Subcellular localization map of proteins in human U251 glioblastoma cells (1 to 393 of 2362)

U251 is a widely used human glioblastoma cell line. Cells were separated by stepwise differential centrifugation into fractions that were quantified by mass spectrometry with isobaric tags. Each protein was assigned to a broad compartment by comparing its distribution across fractions with that of marker proteins of known location.

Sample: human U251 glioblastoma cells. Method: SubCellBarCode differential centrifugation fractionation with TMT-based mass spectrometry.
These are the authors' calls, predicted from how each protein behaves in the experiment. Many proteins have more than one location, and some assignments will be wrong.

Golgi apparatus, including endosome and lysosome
ABCA3 (Phospholipid-transporting ATPase ABCA3); ABCC10 (ATP-binding cassette sub-family C member 10): annotated in UniProt as cell membrane and basolateral cell membrane; ABCD1 (ATP-binding cassette sub-family D member 1); ABCD4 (Lysosomal cobalamin transporter ABCD4); ABHD17B (Alpha/beta hydrolase domain-containing protein 17B); ACP2 (Lysosomal acid phosphatase); ADIPOR1 (Adiponectin receptor protein 1): annotated in UniProt as cell membrane; AGPS (Alkyldihydroxyacetonephosphate synthase, peroxisomal): annotated in UniProt as peroxisome; AMFR (E3 ubiquitin-protein ligase AMFR): annotated in UniProt as endoplasmic reticulum; AP1AR (AP-1 complex-associated regulatory protein); ARFRP1 (ADP-ribosylation factor-related protein 1); ARL8A (ADP-ribosylation factor-like protein 8A); ARL8B (ADP-ribosylation factor-like protein 8B); ATG9A (Autophagy-related protein 9A); ATL1 (Atlastin-1); ATL2 (Atlastin-2): annotated in UniProt as endoplasmic reticulum; ATP13A2 (Polyamine-transporting ATPase 13A2); ATP2C1 (Calcium-transporting ATPase type 2C member 1); ATP6V0A1 (V-type proton ATPase 116 kDa subunit a 1): annotated in UniProt as cytoplasmic vesicle and clathrin-coated vesicle membrane; ATP6V0A2 (V-type proton ATPase 116 kDa subunit a 2); ATP6V0D1 (V-type proton ATPase subunit d 1); ATP6V1G1 (V-type proton ATPase subunit G 1): annotated in UniProt as apical cell membrane; ATP9A (Probable phospholipid-transporting ATPase IIA); ATP9B (Probable phospholipid-transporting ATPase IIB); B4GALT1 (Beta-1,4-galactosyltransferase 1); B4GALT4 (Beta-1,4-galactosyltransferase 4); BASP1 (Brain acid soluble protein 1): annotated in UniProt as cell membrane and cell projection; BET1L (BET1-like protein); BRI3 (Membrane protein BRI3); C1GALT1 (Glycoprotein-N-acetylgalactosamine 3-beta-galactosyltransferase 1).
C6orf47 (Uncharacterized protein C6orf47); CCDC61 (Centrosomal protein CCDC61): annotated in UniProt as cytoplasm and cytoskeleton; CD63 (CD63 antigen); CHST14 (Carbohydrate sulfotransferase 14); CHSY1 (Chondroitin sulfate synthase 1); CLCN3 (H(+)/Cl(-) exchange transporter 3); CLCN5 (H(+)/Cl(-) exchange transporter 5); CLCN7 (H(+)/Cl(-) exchange transporter 7); CLMN (Calmin); CLN3 (Battenin); CNST (Consortin); CPD (Carboxypeptidase D): annotated in UniProt as cell membrane; DAGLB (Diacylglycerol lipase-beta): annotated in UniProt as cell membrane; DNAJC13 (DnaJ homolog subfamily C member 13); DNAJC5 (DnaJ homolog subfamily C member 5): annotated in UniProt as cytoplasm and cytosol; DRAM2 (DNA damage-regulated autophagy modulator protein 2); DSE (Dermatan-sulfate epimerase); EBAG9 (Receptor-binding cancer antigen expressed on SiSo cells); ENDOD1 (Endonuclease domain-containing 1 protein): annotated in UniProt as secreted; ENTPD6 (Ectonucleoside triphosphate diphosphohydrolase 6); EPDR1 (Mammalian ependymin-related protein 1); ESYT1 (Extended synaptotagmin-1): annotated in UniProt as endoplasmic reticulum and cell membrane; EXTL2 (Exostosin-like 2): annotated in UniProt as endoplasmic reticulum and secreted; FAM177A1 (Protein FAM177A1); FAM219A (Protein FAM219A); FAM219B (Protein FAM219B); FAM3C (Protein FAM3C): annotated in UniProt as secreted and cytoplasmic vesicle; FCGRT (IgG receptor FcRn large subunit p51); FKRP (Ribitol 5-phosphate transferase FKRP); FLOT2 (Flotillin-2).
FRRS1 (Ferric-chelate reductase 1); FTH1 (Ferritin heavy chain); FTL (Ferritin light chain); FUT8 (Alpha-(1,6)-fucosyltransferase); GALNT1 (Polypeptide N-acetylgalactosaminyltransferase 1); GALNT2 (Polypeptide N-acetylgalactosaminyltransferase 2); GINM1 (Glycoprotein integral membrane protein 1); GLCE (D-glucuronyl C5-epimerase); GLG1 (Golgi apparatus protein 1); GLT8D1 (Glycosyltransferase 8 domain-containing protein 1); GOLGA2 (Golgin subfamily A member 2); GOLGA5 (Golgin subfamily A member 5); GOLGB1 (Golgin subfamily B member 1); GOLIM4 (Golgi integral membrane protein 4); GOLM1 (Golgi membrane protein 1); GOSR1 (Golgi SNAP receptor complex member 1); GPR107 (Protein GPR107); GPR108 (Protein GPR108); HERC2 (E3 ubiquitin-protein ligase HERC2): annotated in UniProt as cytoplasm and cytoskeleton; HERC5 (E3 ISG15--protein ligase HERC5): annotated in UniProt as cytoplasm and perinuclear region; HERPUD2 (Homocysteine-responsive endoplasmic reticulum-resident ubiquitin-like domain member 2 protein); HGSNAT (Heparan-alpha-glucosaminide N-acetyltransferase); HS2ST1 (Heparan sulfate 2-O-sulfotransferase 1); HS6ST2 (Heparan-sulfate 6-O-sulfotransferase 2); IGF2R (Cation-independent mannose-6-phosphate receptor); INPP5K (Inositol polyphosphate 5-phosphatase K): annotated in UniProt as endoplasmic reticulum and cytoplasm; ITFG1 (T-cell immunomodulatory protein): annotated in UniProt as secreted and membrane; ITM2B (Integral membrane protein 2B); ITM2C (Integral membrane protein 2C); KIAA0319L (Dyslexia-associated protein KIAA0319-like protein).
KIAA2013 (Uncharacterized protein KIAA2013); LAMP1 (Lysosome-associated membrane glycoprotein 1); LAMP2 (Lysosome-associated membrane glycoprotein 2); LAMTOR1 (Ragulator complex protein LAMTOR1); LAMTOR2 (Ragulator complex protein LAMTOR2); LAMTOR3 (Ragulator complex protein LAMTOR3); LAMTOR5 (Ragulator complex protein LAMTOR5); LDLR (Low-density lipoprotein receptor); LGALS3BP (Galectin-3-binding protein): annotated in UniProt as secreted and extracellular space; LMBRD1 (Lysosomal cobalamin transport escort protein LMBD1); LMBRD2 (G-protein coupled receptor-associated protein LMBRD2): annotated in UniProt as cell membrane; LMTK2 (Serine/threonine-protein kinase LMTK2); LNPEP (Leucyl-cystinyl aminopeptidase): annotated in UniProt as cell membrane and secreted; M6PR (Cation-dependent mannose-6-phosphate receptor); MAN1A1 (Mannosyl-oligosaccharide 1,2-alpha-mannosidase IA); MAN1A2 (Mannosyl-oligosaccharide 1,2-alpha-mannosidase IB); MAN1B1 (Endoplasmic reticulum mannosyl-oligosaccharide 1,2-alpha-mannosidase): annotated in UniProt as endoplasmic reticulum; MCOLN1 (Mucolipin-1); MFAP3 (Microfibril-associated glycoprotein 3): annotated in UniProt as cell membrane; MFSD1 (Lysosomal dipeptide transporter MFSD1); MFSD8 (Major facilitator superfamily domain-containing protein 8); MGAT1 (Alpha-1,3-mannosyl-glycoprotein 2-beta-N-acetylglucosaminyltransferase); MGAT5 (Alpha-1,6-mannosylglycoprotein 6-beta-N-acetylglucosaminyltransferase A); MOSPD2 (Motile sperm domain-containing protein 2): annotated in UniProt as endoplasmic reticulum; MRC2 (C-type mannose receptor 2); MXRA7 (Matrix-remodeling-associated protein 7); MYCBP2 (E3 ubiquitin-protein ligase MYCBP2): annotated in UniProt as nucleus and cell projection; NBAS (NBAS subunit of NRZ tethering complex): annotated in UniProt as cytoplasm and endoplasmic reticulum; NCOA4 (Nuclear receptor coactivator 4); NDFIP1 (NEDD4 family-interacting protein 1).
NDFIP2 (NEDD4 family-interacting protein 2); NDST1 (Bifunctional heparan sulfate N-deacetylase/N-sulfotransferase 1); NEURL4 (Neuralized-like protein 4): annotated in UniProt as cytoplasm and cytoskeleton; NIPA2 (Magnesium transporter NIPA2); NPC1 (NPC intracellular cholesterol transporter 1); NSF (Vesicle-fusing ATPase): annotated in UniProt as cytoplasm; OSTM1 (Osteopetrosis-associated transmembrane protein 1); PBXIP1 (Pre-B-cell leukemia transcription factor-interacting protein 1): annotated in UniProt as cytoplasm and cytoskeleton; PCM1 (Pericentriolar material 1 protein): annotated in UniProt as cytoplasm and cytoskeleton; PDZD8 (PDZ domain-containing protein 8): annotated in UniProt as endoplasmic reticulum; PEX14 (Peroxisomal membrane protein PEX14): annotated in UniProt as peroxisome; PEX16 (Peroxisomal membrane protein PEX16): annotated in UniProt as peroxisome; PI4K2A (Phosphatidylinositol 4-kinase type 2-alpha); PI4K2B (Phosphatidylinositol 4-kinase type 2-beta); PLD1 (Phospholipase D1); POMGNT1 (Protein O-linked-mannose beta-1,2-N-acetylglucosaminyltransferase 1); PSEN2 (Presenilin-2); PTTG1IP (Pituitary tumor-transforming gene 1 protein-interacting protein); QSOX2 (Sulfhydryl oxidase 2); RAB11B (Ras-related protein Rab-11B); RAB11FIP1 (Rab11 family-interacting protein 1); RAB11FIP2 (Rab11 family-interacting protein 2); RAB14 (Ras-related protein Rab-14); RAB1A (Ras-related protein Rab-1A); RAB1B (Ras-related protein Rab-1B): annotated in UniProt as cytoplasm and membrane; RAB2A (Ras-related protein Rab-2A); RAB2B (Ras-related protein Rab-2B); RAB33B (Ras-related protein Rab-33B); RAB39A (Ras-related protein Rab-39A); RAB39B (Ras-related protein Rab-39B).
RAB43 (Ras-related protein Rab-43); RAB4A (Ras-related protein Rab-4A); RAB6A (Ras-related protein Rab-6A); RAB6B (Ras-related protein Rab-6B); RAB7A (Ras-related protein Rab-7a); RAB9A (Ras-related protein Rab-9A); RAB9B (Ras-related protein Rab-9B): annotated in UniProt as cell membrane and cytoplasmic vesicle; REEP5 (Receptor expression-enhancing protein 5): annotated in UniProt as endoplasmic reticulum and sarcoplasmic reticulum membrane; RER1 (Protein RER1); RINT1 (RAD50-interacting protein 1): annotated in UniProt as cytoplasm and endoplasmic reticulum; RNF13 (E3 ubiquitin-protein ligase RNF13); RNF130 (E3 ubiquitin-protein ligase RNF130); RNF149 (E3 ubiquitin-protein ligase RNF149); RNF167 (E3 ubiquitin-protein ligase RNF167); RPS26 (Small ribosomal subunit protein eS26): annotated in UniProt as cytoplasm and cytosol; RRAGC (Ras-related GTP-binding protein C); RTN1 (Reticulon-1); RTN3 (Reticulon-3); RTN4 (Reticulon-4): annotated in UniProt as endoplasmic reticulum and cell membrane; SCAMP1 (Secretory carrier-associated membrane protein 1); SCAMP2 (Secretory carrier-associated membrane protein 2); SCAMP3 (Secretory carrier-associated membrane protein 3); SCARB2 (Lysosome membrane protein 2); SCFD2 (Sec1 family domain-containing protein 2); SERINC1 (Serine incorporator 1): annotated in UniProt as endoplasmic reticulum; SERINC3 (Serine incorporator 3); SFT2D3 (Vesicle transport protein SFT2C); SGMS1 (Phosphatidylcholine:ceramide cholinephosphotransferase 1); SLC12A4 (Solute carrier family 12 member 4): annotated in UniProt as cell membrane; SLC12A9 (Solute carrier family 12 member 9).
SLC15A4 (Solute carrier family 15 member 4); SLC18B1 (MFS-type transporter SLC18B1): annotated in UniProt as cytoplasmic vesicle and secretory vesicle membrane; SLC2A8 (Solute carrier family 2, facilitated glucose transporter member 8): annotated in UniProt as cell membrane and cytoplasmic vesicle membrane; SLC30A5 (Proton-coupled zinc antiporter SLC30A5); SLC30A6 (Zinc transporter 6); SLC30A7 (Zinc transporter 7); SLC35A1 (CMP-sialic acid transporter); SLC35A2 (UDP-galactose translocator); SLC35A5 (UDP-sugar transporter protein SLC35A5); SLC35B2 (Adenosine 3'-phospho 5'-phosphosulfate transporter 1); SLC35E1 (Solute carrier family 35 member E1); SLC35F6 (Solute carrier family 35 member F6); SLC38A2 (Sodium-coupled neutral amino acid symporter 2): annotated in UniProt as cell membrane; SLC38A7 (Sodium-coupled neutral amino acid transporter 7); SLC38A9 (Neutral amino acid transporter 9); SLC39A1 (Zinc transporter ZIP1): annotated in UniProt as cell membrane and endoplasmic reticulum; SLMAP (Sarcolemmal membrane-associated protein): annotated in UniProt as cell membrane and sarcolemma; SNX11 (Sorting nexin-11); SNX13 (Sorting nexin-13); SNX14 (Sorting nexin-14); SORT1 (Sortilin); SPNS1 (Protein spinster homolog 1); SPRY1 (Protein sprouty homolog 1): annotated in UniProt as cytoplasm and membrane; SPRYD3 (SPRY domain-containing protein 3); SPRYD7 (SPRY domain-containing protein 7); STARD3 (StAR-related lipid transfer protein 3); STARD3NL (STARD3 N-terminal-like protein); STK11IP (Serine/threonine-protein kinase 11-interacting protein): annotated in UniProt as cytoplasm; STOM (Stomatin): annotated in UniProt as cell membrane and cytoplasm; STX12 (Syntaxin-12).
STX16 (Syntaxin-16); STX18 (Syntaxin-18); STX6 (Syntaxin-6); STX7 (Syntaxin-7); STX8 (Syntaxin-8); SV2A (Synaptic vesicle glycoprotein 2A): annotated in UniProt as presynapse and cytoplasmic vesicle; SYNGR2 (Synaptogyrin-2): annotated in UniProt as cytoplasmic vesicle membrane and cytoplasmic vesicle; SYT1 (Synaptotagmin-1): annotated in UniProt as cytoplasmic vesicle and secretory vesicle membrane; TEX2 (Testis-expressed protein 2): annotated in UniProt as endoplasmic reticulum and nucleus; TFRC (Transferrin receptor protein 1): annotated in UniProt as cell membrane and melanosome; TGOLN2 (Trans-Golgi network integral membrane protein 2); TM9SF2 (Transmembrane 9 superfamily member 2); TM9SF3 (Transmembrane 9 superfamily member 3); TM9SF4 (Transmembrane 9 superfamily member 4); TMBIM6 (Bax inhibitor 1): annotated in UniProt as endoplasmic reticulum; TMEM106B (Transmembrane protein 106B); TMEM106C (Transmembrane protein 106C): annotated in UniProt as endoplasmic reticulum and membrane; TMEM115 (Transmembrane protein 115); TMEM161B (Transmembrane protein 161B): annotated in UniProt as cell membrane; TMEM165 (Putative divalent cation/proton antiporter TMEM165); TMEM168 (Transmembrane protein 168): annotated in UniProt as nucleus; TMEM175 (Endosomal/lysosomal proton channel TMEM175); TMEM181 (Transmembrane protein 181); TMEM184C (Transmembrane protein 184C); TMEM192 (Transmembrane protein 192); TMEM59 (Transmembrane protein 59); TMEM63A (Mechanosensitive cation channel TMEM63A); TMEM87A (Transmembrane protein 87A); TMEM87B (Transmembrane protein 87B); TMF1 (TATA element modulatory factor).
TRIM14 (Tripartite motif-containing protein 14): annotated in UniProt as mitochondrion and cytoplasmic vesicle; TSPAN10 (Tetraspanin-10): annotated in UniProt as cell membrane; TSPAN3 (Tetraspanin-3); TSPAN4 (Tetraspanin-4): annotated in UniProt as cell membrane; TSPAN6 (Tetraspanin-6); TTYH3 (Protein tweety homolog 3): annotated in UniProt as cell membrane; UBIAD1 (UbiA prenyltransferase domain-containing protein 1); UNC93B1 (Protein unc-93 homolog B1); UXS1 (UDP-glucuronic acid decarboxylase 1); VAMP4 (Vesicle-associated membrane protein 4); VAMP7 (Vesicle-associated membrane protein 7); VEZT (Vezatin): annotated in UniProt as cell membrane and cell projection; VRK2 (Serine/threonine-protein kinase VRK2): annotated in UniProt as cytoplasm and endoplasmic reticulum; VTI1A (Vesicle transport through interaction with t-SNAREs homolog 1A); VTI1B (Vesicle transport through interaction with t-SNAREs homolog 1B); WDFY1 (WD repeat and FYVE domain-containing protein 1); WWP2 (NEDD4-like E3 ubiquitin-protein ligase WWP2): annotated in UniProt as nucleus; YIPF1 (Protein YIPF1); YIPF2 (Protein YIPF2); YIPF3 (Protein YIPF3); YIPF4 (Protein YIPF4); YIPF6 (Protein YIPF6); ZDHHC13 (Palmitoyltransferase ZDHHC13); ZDHHC17 (Palmitoyltransferase ZDHHC17); ZFPL1 (Zinc finger protein-like 1); ZFYVE27 (Protrudin).

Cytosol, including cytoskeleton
AACS (Acetoacetyl-CoA synthetase); AARSD1 (Alanyl-tRNA editing protein Aarsd1); AASDH (Beta-alanine-activating enzyme); ABCF1 (ATP-binding cassette sub-family F member 1); ABCF2 (ATP-binding cassette sub-family F member 2); ABCF3 (ATP-binding cassette sub-family F member 3); ABI1 (Abl interactor 1); ABI2 (Abl interactor 2); ABL1 (Tyrosine-protein kinase ABL1); ABRACL (Costars family protein ABRACL); ACBD3 (Golgi resident protein GCP60): annotated in UniProt as Golgi and mitochondrion; ACBD7 (Acyl-CoA-binding domain-containing protein 7).
ACTG1 (Actin, cytoplasmic 2); ACTL6A (Actin-like protein 6A): annotated in UniProt as nucleus; ACYP1 (Acylphosphatase-1); ADAT2 (tRNA-specific adenosine deaminase 2); ADD1 (Alpha-adducin); ADD3 (Gamma-adducin); ADI1 (Acireductone dioxygenase); ADRM1 (Proteasomal ubiquitin receptor ADRM1); AKAP12 (A-kinase anchor protein 12); AKAP9 (A-kinase anchor protein 9); ALDH16A1 (Aldehyde dehydrogenase family 16 member A1); AMOTL2 (Angiomotin-like protein 2).
ANKFY1 (Rabankyrin-5); ANKRD10 (Ankyrin repeat domain-containing protein 10); ANKRD13A (Ankyrin repeat domain-containing protein 13A): annotated in UniProt as cell membrane and late endosome; ANKRD17 (Ankyrin repeat domain-containing protein 17); ANKRD50 (Ankyrin repeat domain-containing protein 50): annotated in UniProt as endosome; ANKS1A (Ankyrin repeat and SAM domain-containing protein 1A); ANKZF1 (tRNA endonuclease ANKZF1); ANP32A (Acidic leucine-rich nuclear phosphoprotein 32 family member A); ANP32B (Acidic leucine-rich nuclear phosphoprotein 32 family member B); ANXA4 (Annexin A4): annotated in UniProt as zymogen granule membrane; AP1B1 (AP-1 complex subunit beta-1); AP1G1 (AP-1 complex subunit gamma-1).
AP1M1 (AP-1 complex subunit mu-1); AP1S1 (AP-1 complex subunit sigma-1A); AP1S2 (AP-1 complex subunit sigma-2); AP3B1 (AP-3 complex subunit beta-1); AP3M1 (AP-3 complex subunit mu-1); AP4B1 (AP-4 complex subunit beta-1): annotated in UniProt as Golgi; AP4E1 (AP-4 complex subunit epsilon-1): annotated in UniProt as Golgi; AP4S1 (AP-4 complex subunit sigma-1): annotated in UniProt as Golgi; AP5B1 (AP-5 complex subunit beta-1); APBB1 (Amyloid beta precursor protein binding family B member 1); ARCN1 (Coatomer subunit delta); ARHGAP1 (Rho GTPase-activating protein 1).
ARHGAP10 (Rho GTPase-activating protein 10); ARHGAP18 (Rho GTPase-activating protein 18); ARHGAP32 (Rho GTPase-activating protein 32); ARHGDIA (Rho GDP-dissociation inhibitor 1); ARMC8 (Armadillo repeat-containing protein 8); ASB9 (Ankyrin repeat and SOCS box protein 9): annotated in UniProt as mitochondrion; ATE1 (Arginyl-tRNA--protein transferase 1); ATG2B (Autophagy-related protein 2 homolog B): annotated in UniProt as preautophagosomal structure membrane and lipid droplet; ATG4A (Cysteine protease ATG4A); ATG4B (Cysteine protease ATG4B); ATP6V1A (V-type proton ATPase catalytic subunit A); ATP6V1C1 (V-type proton ATPase subunit C 1).
ATP6V1F (V-type proton ATPase subunit F); ATXN3 (Ataxin-3): annotated in UniProt as nucleus and lysosome; AURKA (Aurora kinase A); AVEN (Cell death regulator Aven): annotated in UniProt as endomembrane system; AZI2 (5-azacytidine-induced protein 2); BAG1 (BAG family molecular chaperone regulator 1); BAG3 (BAG family molecular chaperone regulator 3); BAG6 (Large proline-rich protein BAG6); BBS7 (BBSome complex member BBS7); BCCIP (BRCA2 and CDKN1A-interacting protein); BLOC1S2 (Biogenesis of lysosome-related organelles complex 1 subunit 2); BLOC1S3 (Biogenesis of lysosome-related organelles complex 1 subunit 3).
BLOC1S4 (Biogenesis of lysosome-related organelles complex 1 subunit 4); BTF3L4 (Transcription factor BTF3 homolog 4); C17orf75 (Protein Njmu-R1); C2orf76 (UPF0538 protein C2orf76); C5 (Complement C5): annotated in UniProt as secreted and target cell membrane; C5orf22 (UPF0489 protein C5orf22); C9orf72 (Guanine nucleotide exchange factor C9orf72); CAMK1 (Calcium/calmodulin-dependent protein kinase type 1); CAMKK2 (Calcium/calmodulin-dependent protein kinase kinase 2); CARM1 (Histone-arginine methyltransferase CARM1); CASP1 (Caspase-1); CCDC28A (Coiled-coil domain-containing protein 28A).
CCDC97 (Coiled-coil domain-containing protein 97): annotated in UniProt as nucleus; CCNB2 (G2/mitotic-specific cyclin-B2); CCND1 (G1/S-specific cyclin-D1); CDC20 (Cell division cycle protein 20 homolog); CDC25B (M-phase inducer phosphatase 2); CDC42BPB (Serine/threonine-protein kinase MRCK beta); CDC42EP4 (Cdc42 effector protein 4); CDC45 (Cell division control protein 45 homolog): annotated in UniProt as nucleus and chromosome; CDR2L (Cerebellar degeneration-related protein 2-like); CEP170 (Centrosomal protein of 170 kDa); CEP170B (Centrosomal protein of 170 kDa protein B); CEP192 (Centrosomal protein of 192 kDa).
CINP (Cyclin-dependent kinase 2-interacting protein): annotated in UniProt as nucleus; CLIC1 (Chloride intracellular channel protein 1); CLTA (Clathrin light chain A); CLTB (Clathrin light chain B); CLTC (Clathrin heavy chain 1); CNBP (CCHC-type zinc finger nucleic acid binding protein); CNTRL (Centriolin); COG2 (Conserved oligomeric Golgi complex subunit 2): annotated in UniProt as Golgi; COG7 (Conserved oligomeric Golgi complex subunit 7): annotated in UniProt as Golgi; COG8 (Conserved oligomeric Golgi complex subunit 8): annotated in UniProt as Golgi; COPB2 (Coatomer subunit beta'); COPE (Coatomer subunit epsilon).
COPRS (Coordinator of PRMT5 and differentiation stimulator): annotated in UniProt as nucleus; COPS3 (COP9 signalosome complex subunit 3); COPS6 (COP9 signalosome complex subunit 6); COPS7A (COP9 signalosome complex subunit 7a); CPAP (Centrosomal P4.1-associated protein); CPPED1 (Serine/threonine-protein phosphatase CPPED1); CROCC (Rootletin); CSNK1A1 (Casein kinase I isoform alpha); CTNNBIP1 (Beta-catenin-interacting protein 1); CTTN (Src substrate cortactin); CUEDC1 (CUE domain-containing protein 1); CUL3 (Cullin-3).
CUL4B (Cullin-4B); CUL5 (Cullin-5): annotated in UniProt as nucleus; CUL9 (Cullin-9); CUTC (Copper homeostasis protein cutC homolog); CYFIP1 (Cytoplasmic FMR1-interacting protein 1); CYFIP2 (Cytoplasmic FMR1-interacting protein 2); DBI (Acyl-CoA-binding protein): annotated in UniProt as endoplasmic reticulum and Golgi.

Oligosaccharyltransferase subunits STT3B and OSTC and the ER phosphatase PTPN1 group in the endoplasmic reticulum class, while respiratory chain subunits SDHB, COX7C and MT-CO3 and the import pore TOMM40 group with the mitochondrial membrane. Transporters such as ABCB1 and SLC3A2 are assigned to the plasma membrane.